Title: Mus musculus Spic Transcription factor Spi-C

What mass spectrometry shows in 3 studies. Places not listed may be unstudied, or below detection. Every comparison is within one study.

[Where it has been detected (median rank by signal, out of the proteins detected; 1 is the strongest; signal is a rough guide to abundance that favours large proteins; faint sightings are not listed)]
splenic red pulp macrophages	rank 1700 of 6400 (1 study)

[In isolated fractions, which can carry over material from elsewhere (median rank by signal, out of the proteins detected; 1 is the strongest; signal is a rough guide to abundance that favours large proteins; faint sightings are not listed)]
lung, nuclear extract	rank 710 of 7400 (1 study)

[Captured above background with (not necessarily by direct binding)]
SPIC-GFP pull-down vs wild-type control pull-down, 2i inhibitors and LIF for 3 days — anti-GFP pull-downs from nuclear extracts of mouse E14 embryonic stem cells — 520-fold (n=3)

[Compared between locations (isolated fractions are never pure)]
lung vs liver, ZT7 — Mus musculus nuclear extract — quantified only in Lung ZT7 (n=3)